# PLEOSDRAFT_1069433 (Reverse transcriptase) in Pleurotus ostreatus [A0A067NZ04]

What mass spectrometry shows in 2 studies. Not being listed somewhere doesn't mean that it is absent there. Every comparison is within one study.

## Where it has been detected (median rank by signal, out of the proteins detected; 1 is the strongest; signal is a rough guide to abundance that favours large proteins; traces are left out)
- cultured cells	rank 310 of 3500 (2 studies, 210 to 400)

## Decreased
- Pleurotus ostreatus mycelium grown in submerged culture; xylose only vs glucose only as carbon source: 2.3-fold (n=2)
- Pleurotus ostreatus mycelium grown in submerged culture; 30% glucose/70% xylose vs glucose only as carbon source: 1.5-fold (n=2)